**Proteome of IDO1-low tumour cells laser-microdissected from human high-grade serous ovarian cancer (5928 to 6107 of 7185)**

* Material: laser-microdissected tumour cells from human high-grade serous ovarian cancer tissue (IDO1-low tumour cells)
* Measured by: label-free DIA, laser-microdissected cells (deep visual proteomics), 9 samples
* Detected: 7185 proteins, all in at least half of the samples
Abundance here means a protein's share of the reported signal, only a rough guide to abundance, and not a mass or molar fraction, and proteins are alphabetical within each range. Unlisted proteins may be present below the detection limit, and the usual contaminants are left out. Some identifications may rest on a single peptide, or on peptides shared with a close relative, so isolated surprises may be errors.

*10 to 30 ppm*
gene	protein_name
ACTR8	Actin-related protein 8
ADAP2	Arf-GAP with dual PH domain-containing protein 2
AGAP1	Arf-GAP with GTPase, ANK repeat and PH domain-containing protein 1
AHR	Aryl hydrocarbon receptor
ALG6	Dolichyl pyrophosphate Man9GlcNAc2 alpha-1,3-glucosyltransferase
ANO6	Anoctamin-6
ANXA2R	Annexin-2 receptor
ARHGAP27	Rho GTPase-activating protein 27
ARHGEF18	Rho guanine nucleotide exchange factor 18
ARMC5	Armadillo repeat-containing protein 5
ARRB1	Beta-arrestin-1
ARRB2	Beta-arrestin-2
ATF6B	Cyclic AMP-dependent transcription factor ATF-6 beta
ATG101	Autophagy-related protein 101
ATG13	Autophagy-related protein 13
B3GALT6	Beta-1,3-galactosyltransferase 6
BCL2L11	Bcl-2-like protein 11
BORCS5	BLOC-1-related complex subunit 5
BRD7	Bromodomain-containing protein 7
C15orf39	Uncharacterized protein C15orf39
C1orf174	UPF0688 protein C1orf174
C4BPA	C4b-binding protein alpha chain
CBLB	E3 ubiquitin-protein ligase CBL-B
CCDC97	Coiled-coil domain-containing protein 97
CCDC9B	Coiled-coil domain-containing protein 9B
CCNYL1	Cyclin-Y-like protein 1
CDCA5	Sororin
CHAF1A	Chromatin assembly factor 1 subunit A
CIP2A	Protein CIP2A
CLN6	Ceroid-lipofuscinosis neuronal protein 6
COBLL1	Cordon-bleu protein-like 1
DCTN5	Dynactin subunit 5
DDA1	DET1- and DDB1-associated protein 1
DDX60L	Probable ATP-dependent RNA helicase DDX60-like
DNAJC30	DnaJ homolog subfamily C member 30, mitochondrial
DPP4	Dipeptidyl peptidase 4
ECD	Protein ecdysoneless homolog
EIF2AK3	Eukaryotic translation initiation factor 2-alpha kinase 3
EPN2	Epsin-2
FAM227A	Protein FAM227A
FBN2	Fibrillin-2
FGD4	FYVE, RhoGEF and PH domain-containing protein 4
FHIP2A	FHF complex subunit HOOK interacting protein 2A
FXN	Frataxin, mitochondrial
FXYD3	FXYD domain-containing ion transport regulator 3
GADD45GIP1	Large ribosomal subunit protein mL64
GCAT	2-amino-3-ketobutyrate coenzyme A ligase, mitochondrial
GDA	Guanine deaminase
GIGYF1	GRB10-interacting GYF protein 1
GMNN	Geminin
GNPDA2	Glucosamine-6-phosphate deaminase 2
GPSM1	G-protein-signaling modulator 1
GRAMD4	GRAM domain-containing protein 4
GRB10	Growth factor receptor-bound protein 10
GRN	Progranulin
HACE1	E3 ubiquitin-protein ligase HACE1
HAPLN3	Hyaluronan and proteoglycan link protein 3
HEATR6	HEAT repeat-containing protein 6
HEMK2	Methyltransferase HEMK2
HERC5	E3 ISG15--protein ligase HERC5
HEXD	Hexosaminidase D
HIF3A	Hypoxia-inducible factor 3-alpha
HMG20B	SWI/SNF-related matrix-associated actin-dependent regulator of chromatin subfamily E member 1-related
IFT172	Intraflagellar transport protein 172 homolog
IFT46	Intraflagellar transport protein 46 homolog
IGFBP2	Insulin-like growth factor-binding protein 2
ISG20	Interferon-stimulated gene 20 kDa protein
ITGA1	Integrin alpha-1
JCAD	Junctional cadherin 5-associated protein
KANSL1	KAT8 regulatory NSL complex subunit 1
KBTBD4	Kelch repeat and BTB domain-containing protein 4
KDM8	Bifunctional peptidase and arginyl-hydroxylase JMJD5
KIAA1191	Putative monooxygenase p33MONOX
LIMCH1	LIM and calponin homology domains-containing protein 1
LRRC14	Leucine-rich repeat-containing protein 14
MAF1	Repressor of RNA polymerase III transcription MAF1 homolog
MAP3K4	Mitogen-activated protein kinase kinase kinase 4
MAP4K5	Mitogen-activated protein kinase kinase kinase kinase 5
MAPRE3	Microtubule-associated protein RP/EB family member 3
MARK3	MAP/microtubule affinity-regulating kinase 3
MED6	Mediator of RNA polymerase II transcription subunit 6
METTL15	12S rRNA N(4)-cytidine methyltransferase METTL15
MFSD1	Lysosomal dipeptide transporter MFSD1
MICALL2	MICAL-like protein 2
MITD1	MIT domain-containing protein 1
MRFAP1	MORF4 family-associated protein 1
MRM3	rRNA methyltransferase 3, mitochondrial
MTFR1L	Mitochondrial fission regulator 1-like
MUC5B	Mucin-5B
NBEAL1	Neurobeachin-like protein 1
NCAPG2	Condensin-2 complex subunit G2
NDUFAF1	Complex I intermediate-associated protein 30, mitochondrial
NHLRC3	NHL repeat-containing protein 3
NOTCH2	Neurogenic locus notch homolog protein 2
NPC1	NPC intracellular cholesterol transporter 1
NT5C3B	7-methylguanosine phosphate-specific 5'-nucleotidase
NT5DC3	5'-nucleotidase domain-containing protein 3
NUDT1	Oxidized purine nucleoside triphosphate hydrolase
OASL	2'-5'-oligoadenylate synthase-like protein
PDCD7	Programmed cell death protein 7
PDZD8	PDZ domain-containing protein 8
PGGHG	Protein-glucosylgalactosylhydroxylysine glucosidase
PHF12	PHD finger protein 12
PHPT1	14 kDa phosphohistidine phosphatase
PIBF1	Progesterone-induced-blocking factor 1
PICK1	PRKCA-binding protein
PIGBOS1	Protein PIGBOS1
PLEKHF1	Pleckstrin homology domain-containing family F member 1
PLIN4	Perilipin-4
POGK	Pogo transposable element with KRAB domain
POLR3GL	DNA-directed RNA polymerase III subunit RPC7-like
POMGNT1	Protein O-linked-mannose beta-1,2-N-acetylglucosaminyltransferase 1
PPP1R3G	Protein phosphatase 1 regulatory subunit 3G
PPP1R9A	Neurabin-1
PRKAR1B	cAMP-dependent protein kinase type I-beta regulatory subunit
PRMT3	Protein arginine N-methyltransferase 3
PRORP	Mitochondrial ribonuclease P catalytic subunit
PSEN1	Presenilin-1
PTGIS	Prostacyclin synthase
PTPN13	Tyrosine-protein phosphatase non-receptor type 13
PTPN9	Tyrosine-protein phosphatase non-receptor type 9
PTPRM	Receptor-type tyrosine-protein phosphatase mu
PTPRS	Receptor-type tyrosine-protein phosphatase S
RAB11FIP4	Rab11 family-interacting protein 4
RAD51AP1	RAD51-associated protein 1
RAD9A	Cell cycle checkpoint control protein RAD9A
RARRES2	Retinoic acid receptor responder protein 2
RBL2	Retinoblastoma-like protein 2
RCCD1	RCC1 domain-containing protein 1
REST	RE1-silencing transcription factor
RFX2	DNA-binding protein RFX2
RUFY3	Protein RUFY3
RXRA	Retinoic acid receptor RXR-alpha
SEMG1	Semenogelin-1
SERPINA5	Plasma serine protease inhibitor
SGSM3	Small G protein signaling modulator 3
SHKBP1	SH3KBP1-binding protein 1
SIKE1	Suppressor of IKBKE 1
SIPA1L3	Signal-induced proliferation-associated 1-like protein 3
SLC27A2	Long-chain fatty acid transport protein 2
SLC5A6	Sodium-dependent multivitamin transporter
SLFN13	Schlafen family member 13
SOAT1	Sterol O-acyltransferase 1
SPAG1	Sperm-associated antigen 1
SPC24	Kinetochore protein Spc24
SPTY2D1	Protein SPT2 homolog
STAP2	Signal-transducing adaptor protein 2
STARD3NL	STARD3 N-terminal-like protein
STXBP6	Syntaxin-binding protein 6
SUPT7L	STAGA complex 65 subunit gamma
SYNE3	Nesprin-3
SYNPO	Synaptopodin
TACC1	Transforming acidic coiled-coil-containing protein 1
TASP1	Threonine aspartase 1
TDRD7	Tudor domain-containing protein 7
TEX2	Testis-expressed protein 2
TMF1	TATA element modulatory factor
TRAPPC2L	Trafficking protein particle complex subunit 2-like protein
TRAPPC8	Trafficking protein particle complex subunit 8
TRIM16	Tripartite motif-containing protein 16
TRIP4	Activating signal cointegrator 1
TTC27	Tetratricopeptide repeat protein 27
TTK	Dual specificity protein kinase TTK
UGGT2	UDP-glucose:glycoprotein glucosyltransferase 2
USP12/USP46	Ubiquitin carboxyl-terminal hydrolase 12
USP16	Ubiquitin carboxyl-terminal hydrolase 16
UXT	Protein UXT
VAMP2	Vesicle-associated membrane protein 2
WASHC3	WASH complex subunit 3
WDR24	GATOR2 complex protein WDR24
WDR41	WD repeat-containing protein 41
WDR45	WD repeat domain phosphoinositide-interacting protein 4
WHR1	Winged helix repair factor 1
WRN	Bifunctional 3'-5' exonuclease/ATP-dependent helicase WRN
YBX2	Y-box-binding protein 2
ZBED1	E3 SUMO-protein ligase ZBED1
ZFAND1	AN1-type zinc finger protein 1
ZFYVE1	Zinc finger FYVE domain-containing protein 1
ZNF644	Zinc finger protein 644
ZNF667	Zinc finger protein 667